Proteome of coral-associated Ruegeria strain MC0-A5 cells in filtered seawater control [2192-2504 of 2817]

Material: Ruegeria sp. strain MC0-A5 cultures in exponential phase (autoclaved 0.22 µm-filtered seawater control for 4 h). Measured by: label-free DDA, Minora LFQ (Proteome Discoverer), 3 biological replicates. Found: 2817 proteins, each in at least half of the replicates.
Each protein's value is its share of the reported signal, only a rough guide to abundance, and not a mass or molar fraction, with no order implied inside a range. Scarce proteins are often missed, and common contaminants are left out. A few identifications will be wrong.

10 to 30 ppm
A5_00051 (DNA replication and repair protein RecF); A5_00274 (Ferredoxin-type protein NapG); A5_00448 (Regulator of RpoS); A5_00525 (Peptide methionine sulfoxide reductase MsrB); A5_00546 (hypothetical protein); A5_00620 (Flagellar M-ring protein); A5_00860 (Ribonuclease); A5_01055 (hypothetical protein); A5_01154 (hypothetical protein); A5_01173 (HTH-type transcriptional repressor RspR); A5_01344 (Capreomycidine synthase); A5_01446 (Ribose operon repressor); A5_01743 (hypothetical protein); A5_01796 (hypothetical protein); A5_01996 (hypothetical protein); A5_02040 (hypothetical protein); A5_02043 (hypothetical protein); A5_02047 (Adenylate kinase); A5_02072 (hypothetical protein); A5_02370 (Protein YrdA); A5_02466 (Anthranilate synthase component 2); A5_02482 (Phosphoribosylglycinamide formyltransferase); A5_02631 (hypothetical protein); A5_02736 (Acetyltransferase); A5_02780 (Cytochrome c biogenesis ATP-binding export protein CcmA); A5_02865 (Phosphate-import ATP-binding protein PhnC).
A5_03344 (putative zinc protease); A5_03386 (hypothetical protein); A5_03421 (hypothetical protein); A5_03620 (Branched-chain-amino-acid aminotransferase); A5_03668 (Cell division ATP-binding protein FtsE); A5_04151 (putative soluble pyridine nucleotide transhydrogenase); A5_04190 (Arginine--pyruvate transaminase AruH); A5_04261 (Toluene-4-sulfonate monooxygenase system iron-sulfur subunit TsaM1); B4_00432 (Histidine--tRNA ligase); B4_00669 (Alpha-D-ribose 1-methylphosphonate 5-triphosphate diphosphatase); B4_00820 (Inosine-5'-monophosphate dehydrogenase); B4_01110 (UDP-N-acetylmuramoyl-tripeptide--D-alanyl-D- alanine ligase); B4_01331 (Putative pre-16S rRNA nuclease); B4_01366 (Oligopeptide transport system permease protein OppC); B4_01720 (Acetyl-coenzyme A synthetase); B4_01784 (Tuberculostearic acid methyltransferase UfaA1); B4_02138 (Cysteine--tRNA ligase); B4_02175 (Phosphoribosylglycinamide formyltransferase); B4_02259 (hypothetical protein); B4_02537 (Protein translocase subunit SecD); B4_02637 (hypothetical protein); B4_02762 (Phosphoenolpyruvate-protein phosphotransferase); B4_02854 (putative protein YcjX); B4_02881 (Tryptophan synthase alpha chain); B4_03123 (HTH-type transcriptional regulator McbR); B4_03138 (hypothetical protein).
B4_03246 (D-xylose-binding periplasmic protein); B4_03408 (hypothetical protein); B4_03829 (hypothetical protein); B4_03955 (Coenzyme A biosynthesis bifunctional protein CoaBC); B4_03958 (Dipeptidyl carboxypeptidase); B4_04554 (D-inositol-3-phosphate glycosyltransferase); B4_04669 (hypothetical protein); B4_04704 (Ferrochelatase); B4_04727 (putative protein kinase UbiB); B4_04859 (Phosphoserine aminotransferase); BG7_00148 (UDP-3-O-acylglucosamine N-acyltransferase); BG7_00936 (hypothetical protein); BG7_01268 (3-hydroxydecanoyl-[acyl-carrier-protein] dehydratase); BG7_02080 (hypothetical protein); BG7_02593 (Ubiquinone hydroxylase UbiL); BG7_02721 (DNA-directed RNA polymerase subunit alpha); BG7_02933 (Bifunctional protein PutA); BG7_03114 (hypothetical protein); BG7_03311 (hypothetical protein); BG7_03421 (Aspartate aminotransferase); BG7_03540 (Sec-independent protein translocase protein TatB).

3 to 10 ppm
A5_00003 (hypothetical protein); A5_00031 (hypothetical protein); A5_00069 (Ribosome maturation factor RimP); A5_00130 (Ribosomal RNA large subunit methyltransferase H); A5_00226 (1-deoxy-D-xylulose-5-phosphate synthase); A5_00270 (1-deoxy-D-xylulose-5-phosphate synthase); A5_00336 (hypothetical protein); A5_00378 (hypothetical protein); A5_00430 (Ribosomal RNA small subunit methyltransferase G); A5_00537 (hypothetical protein); A5_00572 (putative ABC transporter ATP-binding protein YadG); A5_00581 (hypothetical protein); A5_00595 (4-formylbenzenesulfonate dehydrogenase TsaC1/TsaC2); A5_00596 (putative aminopeptidase); A5_00601 (Pantothenate synthetase); A5_00616 (Motility protein A); A5_00650 (Peptidoglycan-associated lipoprotein); A5_00690 (Ribosomal RNA small subunit methyltransferase B); A5_00747 (hypothetical protein); A5_00781 (hypothetical protein); A5_00813 (Lon protease); A5_00847 (tRNA 5-methylaminomethyl-2-thiouridine biosynthesis bifunctional protein MnmC); A5_00873 (hypothetical protein).
A5_01061 (Glycerophosphodiester phosphodiesterase); A5_01183 (hypothetical protein); A5_01202 (hypothetical protein); A5_01232 (HTH-type transcriptional regulator DmlR); A5_01242 (Pyruvate dehydrogenase complex repressor); A5_01268 (4-hydroxy-3-methylbut-2-enyl diphosphate reductase); A5_01277 (2-haloacrylate reductase); A5_01319 (hypothetical protein); A5_01320 (hypothetical protein); A5_01326 (N(1)-aminopropylagmatine ureohydrolase); A5_01421 (Inner membrane protein YibH); A5_01436 (ATP phosphoribosyltransferase regulatory subunit); A5_01463 (hypothetical protein); A5_01552 (Delta(1)-pyrroline-2-carboxylate reductase); A5_01556 (Transcriptional repressor IclR); A5_01564 (Lipid A export ATP-binding/permease protein MsbA); A5_01628 (Propionyl-CoA carboxylase regulator); A5_01640 (L-amino acid N-acyltransferase MnaT); A5_01647 (Validamycin A dioxygenase); A5_01786 (hypothetical protein); A5_01836 (DNA topoisomerase 4 subunit B); A5_01841 (hypothetical protein); A5_01975 (Maltose/maltodextrin import ATP-binding protein MalK).
A5_02066 (Inner membrane protein YqiJ); A5_02090 (3-dehydroquinate synthase); A5_02182 (Polyketide biosynthesis cytochrome P450 PksS); A5_02236 (hypothetical protein); A5_02281 (Regulator of sigma-E protease RseP); A5_02312 (High-affinity branched-chain amino acid transport ATP-binding protein LivF); A5_02357 (hypothetical protein); A5_02419 (hypothetical protein); A5_02459 (Pyridoxine/pyridoxamine 5'-phosphate oxidase); A5_02551 (Amidophosphoribosyltransferase); A5_02617 (NADP/NAD-dependent aldehyde dehydrogenase PuuC); A5_02636 (Segregation and condensation protein A); A5_02680 (N-acetylmuramoyl-L-alanine amidase AmiC); A5_02713 (hypothetical protein); A5_02721 (hypothetical protein); A5_02737 (Acyl carrier protein); A5_02748 (Transcriptional activator protein AnoR); A5_02769 (hypothetical protein); A5_02831 (Riboflavin biosynthesis protein RibD); A5_02872 (Transcriptional regulatory protein OmpR); A5_02905 (L-arabonate dehydratase); A5_02907 (2-hydroxy-3-oxopropionate reductase); A5_02923 (hypothetical protein).
A5_02928 (hypothetical protein); A5_02929 (2-dehydro-3-deoxy-D-gluconate 5-dehydrogenase); A5_02953 (3-phenylpropionate-dihydrodiol/cinnamic acid-dihydrodiol dehydrogenase); A5_03041 (hypothetical protein); A5_03166 (hypothetical protein); A5_03209 (Methylmalonyl-CoA carboxyltransferase 12S subunit); A5_03233 (NAD(P) transhydrogenase subunit beta); A5_03239 (Isoquinoline 1-oxidoreductase subunit beta); A5_03260 (hypothetical protein); A5_03317 (Short-chain-enoyl-CoA hydratase); A5_03399 (hypothetical protein); A5_03470 (L-threo-3-hydroxyaspartate ammonia-lyase); A5_03527 (5-oxoprolinase subunit C); A5_03533 (Ribosomal RNA small subunit methyltransferase C); A5_03546 (Adenine deaminase); A5_03563 (hypothetical protein); A5_03622 (2-hydroxychromene-2-carboxylate isomerase); A5_03809 (hypothetical protein); A5_03926 (N,N'-diacetylbacillosaminyl-diphospho-undecaprenol alpha-1,3-N-acetylgalactosaminyltransferase); A5_03934 (D-inositol-3-phosphate glycosyltransferase); A5_03943 (dTDP-glucose 4,6-dehydratase 2); A5_04057 (6-deoxy-6-sulfogluconolactonase); A5_04077 (Oligopeptide transport system permease protein OppC).
A5_04120 (hypothetical protein); B4_00055 (Leucine--tRNA ligase); B4_00105 (hypothetical protein); B4_00120 (hypothetical protein); B4_00146 (Oxygen-independent coproporphyrinogen III oxidase); B4_00239 (hypothetical protein); B4_00290 (hypothetical protein); B4_00299 (Type I secretion system membrane fusion protein PrsE); B4_00426 (Nicotinate dehydrogenase large molybdopterin subunit); B4_00634 (Histidinol-phosphate aminotransferase); B4_00659 (hypothetical protein); B4_00694 (Thymidine kinase); B4_00698 (Beta-ketodecanoyl-[acyl-carrier-protein] synthase); B4_00713 (hypothetical protein); B4_00737 (HTH-type transcriptional regulator MetR); B4_00811 (Na(+)-translocating NADH-quinone reductase subunit B); B4_00835 (Dihydrofolate synthase/folylpolyglutamate synthase); B4_00877 (Glutamate--isopropylamine ligase); B4_00924 (Bifunctional polymyxin resistance protein ArnA); B4_00933 (dTDP-4-dehydro-2,6-dideoxy-D-glucose 3-dehydratase); B4_01060 (hypothetical protein); B4_01086 (hypothetical protein); B4_01141 (50S ribosomal protein L17).
B4_01323 (hypothetical protein); B4_01364 (hypothetical protein); B4_01405 (Glutamine--fructose-6-phosphate aminotransferase [isomerizing]); B4_01412 (Acyl-CoA dehydrogenase, short-chain specific); B4_01500 (Dihydroxy-acid dehydratase); B4_01547 (RNA polymerase sigma factor RpoD); B4_01563 (hypothetical protein); B4_01615 (hypothetical protein); B4_01636 (Phosphoglucosamine mutase); B4_01676 (hypothetical protein); B4_01681 (Nicotinate-nucleotide--dimethylbenzimidazole phosphoribosyltransferase); B4_01685 (DNA-binding transcriptional activator DecR); B4_01702 (Vitamin B12 import ATP-binding protein BtuD); B4_01729 (Regulatory protein AsnC); B4_01779 (hypothetical protein); B4_01852 (C4-dicarboxylate transport transcriptional regulatory protein DctD); B4_01874 (putative 3-hydroxyisobutyrate dehydrogenase); B4_01918 (Phosphoribosylformylglycinamidine synthase subunit PurQ); B4_01948 (hypothetical protein); B4_01958 (Outer membrane protein assembly factor BamA); B4_01964 (UDP-2,3-diacylglucosamine pyrophosphatase LpxI); B4_01970 (DNA ligase); B4_01980 (Methylenetetrahydrofolate--tRNA-(uracil-5-)- methyltransferase TrmFO).
B4_01983 (hypothetical protein); B4_02002 (hypothetical protein); B4_02042 (Phospho-2-dehydro-3-deoxyheptonate aldolase); B4_02089 (hypothetical protein); B4_02137 ((R)-citramalate synthase); B4_02173 (hypothetical protein); B4_02224 (Trk system potassium uptake protein TrkA); B4_02235 (Bifunctional enzyme IspD/IspF); B4_02262 (Vitamin B12 import ATP-binding protein BtuD); B4_02267 (Peptide chain release factor 3); B4_02305 (Protein tas); B4_02314 (hypothetical protein); B4_02369 (3-oxoacyl-[acyl-carrier-protein] synthase 3); B4_02376 (Segregation and condensation protein A); B4_02393 (hypothetical protein); B4_02439 (S-adenosylmethionine:tRNA ribosyltransferase-isomerase); B4_02454 (1-deoxy-D-xylulose-5-phosphate synthase); B4_02561 (Citrate synthase); B4_02585 (Precorrin-6Y C(5,15)-methyltransferase [decarboxylating]); B4_02591 (hypothetical protein); B4_02610 (Selenide, water dikinase); B4_02616 (Trifunctional nucleotide phosphoesterase protein YfkN); B4_02618 (hypothetical protein).
B4_02719 (Elongation factor 4); B4_02742 (Ornithine carbamoyltransferase); B4_02799 (putative succinyl-CoA:3-ketoacid coenzyme A transferase subunit A); B4_02842 (Primosomal protein N'); B4_02866 (hypothetical protein); B4_02972 (DNA topoisomerase 4 subunit A); B4_02985 (Nucleotide-binding protein); B4_03002; B4_03047 (Alpha-maltose-1-phosphate synthase); B4_03091 (hypothetical protein); B4_03113 (L-Ala-D/L-Glu epimerase); B4_03197 (hypothetical protein); B4_03338 (Protein YiiM); B4_03388 (Carboxynorspermidine/carboxyspermidine decarboxylase); B4_03389 (Formimidoylglutamase); B4_03402 (Carbon monoxide dehydrogenase medium chain); B4_03407 (Gamma-glutamylputrescine oxidoreductase); B4_03703 (hypothetical protein); B4_03769 (Catalase-related peroxidase); B4_03774 (hypothetical protein); B4_03805 (Quinone oxidoreductase 1); B4_03820 (Multidrug resistance protein MdtA); B4_03875 (Glutathione import ATP-binding protein GsiA).
B4_03896 (Succinate--CoA ligase); B4_03971 (Glutamine-dependent NAD(+) synthetase); B4_04012 (hypothetical protein); B4_04030 (hypothetical protein); B4_04089 (HTH-type transcriptional regulator HdfR); B4_04276 (Multidrug export protein EmrA); B4_04400 (L-threonine dehydratase biosynthetic IlvA); B4_04482 (Formate dehydrogenase iron-sulfur subunit); B4_04627 (Malonate-semialdehyde dehydrogenase); B4_04639 (3-isopropylmalate dehydrogenase); B4_04729 (Formamidopyrimidine-DNA glycosylase); B4_04887 (Succinyl-diaminopimelate desuccinylase); B4_04913 (hypothetical protein); B4_04987 (hypothetical protein); B4_05128 (hypothetical protein); B4_05344 (hypothetical protein); B4_05612 (hypothetical protein); BG7_00126 (hypothetical protein); BG7_00218 (Fructose-bisphosphate aldolase class 1); BG7_00239 (N-acetyl-gamma-glutamyl-phosphate reductase); BG7_00242 (hypothetical protein); BG7_00279 (Protein QmcA); BG7_00487 (Soluble hydrogenase 42 kDa subunit).
BG7_00491 (Ketol-acid reductoisomerase (NADP(+))); BG7_00504 (hypothetical protein); BG7_00528 (Glutathione amide reductase); BG7_00563 (Riboflavin biosynthesis protein RibBA); BG7_00922 (Histidinol-phosphatase); BG7_00948 (hypothetical protein); BG7_00971 (hypothetical protein); BG7_01040 (hypothetical protein); BG7_01159 (hypothetical protein); BG7_01355 (Ribonuclease 3); BG7_01617 (hypothetical protein); BG7_01659 (Malate dehydrogenase); BG7_02009 (DNA gyrase subunit B); BG7_02268 (Sulfate/thiosulfate import ATP-binding protein CysA); BG7_02518 (2,3,4,5-tetrahydropyridine-2,6-dicarboxylate N-succinyltransferase); BG7_02589 (Exodeoxyribonuclease III); BG7_02638 (hypothetical protein); BG7_02820 (Tn3 family transposase TnXax1); BG7_02825 (30S ribosomal protein S4); BG7_02860 (putative manganese-dependent inorganic pyrophosphatase); BG7_02863 (10 kDa chaperonin 1); BG7_02963 (Carbon monoxide dehydrogenase medium chain); BG7_03126 (Succinate-semialdehyde dehydrogenase).
BG7_03312 (Sarcosine oxidase subunit beta); BG7_03352 (Lipid A biosynthesis lauroyltransferase); BG7_03674 (Vitamin B12 import ATP-binding protein BtuD); BG7_03677 (Multidrug export protein EmrA); BG7_03695 (Serine/threonine-protein kinase PknD); BG7_04012 (hypothetical protein); BG7_04230 (dTDP-4-dehydrorhamnose 3,5-epimerase); BG7_04247 (Bifunctional aspartate aminotransferase and L-aspartate beta-decarboxylase); BG7_04333 (hypothetical protein); BG7_04353 (hypothetical protein).